# SEMG2, Semenogelin-2, Homo sapiens [Q02383]

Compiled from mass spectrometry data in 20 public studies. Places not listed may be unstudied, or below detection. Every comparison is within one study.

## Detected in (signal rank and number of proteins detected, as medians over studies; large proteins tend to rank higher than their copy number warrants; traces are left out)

- semen  no. 2 of 1300 (2 studies, 2 to 3)
- seminal plasma  no. 2 of 460 (2 studies, 1 to 3)
- seminal vesicle  no. 10 of 1800 (1 study)
- sperm  no. 55 of 2400 (4 studies, 2 to 260)
- prostate  no. 390 of 2500 (3 studies, 50 to 1300)
- blood serum  no. 600 of 1300 (1 study)
- urine  no. 800 of 1500 (3 studies, 3 to 1400)
- pancreatic stroma  no. 1300 of 2000 (1 study)
- exocrine pancreas parenchyma  no. 1600 of 2500 (1 study)
- colon organoids  no. 4400 of 7500 (1 study)
- placenta barrier model  no. 4800 of 7200 (1 study)

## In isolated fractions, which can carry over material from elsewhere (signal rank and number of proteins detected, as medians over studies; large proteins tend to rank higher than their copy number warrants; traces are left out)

- seminal plasma, extracellular vesicles  no. 8 of 2200 (1 study)
- HEK293 cells, Sarkosyl-soluble fraction  no. 300 of 3300 (1 study)
- K562 cells, SMA-resistant membranes  no. 160 of 710 (1 study)

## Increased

- IGF1 supplementation vs none, day 10 of differentiation — primary human myotubes differentiated in culture from skeletal muscle myoblasts in serum-free medium — quantified only in +IGF1 day 10 (n=4)